**Compounds identified in feces of zoo-housed jungle cats (Felis chaus)**

Jungle cats, small wild felids and obligate carnivores, were sampled for fresh feces at a zoological center. The feces were suspended anaerobically in buffered saline with glycerol, frozen, and analysed by untargeted liquid chromatography–tandem mass spectrometry. Compounds were named by matching fragmentation spectra to libraries.

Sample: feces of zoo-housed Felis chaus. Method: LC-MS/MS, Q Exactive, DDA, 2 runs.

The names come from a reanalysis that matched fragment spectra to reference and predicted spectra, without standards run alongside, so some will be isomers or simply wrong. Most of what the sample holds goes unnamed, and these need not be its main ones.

| metabolite | runs found in |
| --- | --- |
| 12-Ketolithocholic acid | 2/2 |
| Citrulline | 2/2 |
| Glutamic acid | 2/2 |
| Lithocholic acid | 2/2 |
| Methyl 3alpha-hydroxy-12-oxocholan-24-oate | 2/2 |
| Pantothenic acid | 2/2 |
| Tyrosyl-proline | 2/2 |
| Val-Trp | 2/2 |
| Aspartic acid | 1/2 |
| Glycyl-phenylalanine | 1/2 |
| Histamine | 1/2 |
| Methionine | 1/2 |
| N-Acetylglutamic acid | 1/2 |
| N8-Acetylspermidine | 1/2 |
| Piperanine | 1/2 |
| Piperine | 1/2 |
| Piperlonguminine | 1/2 |
| Pipernonaline | 1/2 |
| Piperolein B | 1/2 |
| Spermidine | 1/2 |
| Thr-Phe | 1/2 |
| Tyrosine | 1/2 |
| Val-Tyr | 1/2 |

Bile acids, including lithocholic and 12-ketolithocholic acid, appear alongside many amino acids and short dipeptides, which fits a meat-based diet. Piperine and several related pepper amides were identified in one of the two animals' samples. These are black-pepper alkaloids, and the study does not say where they came from.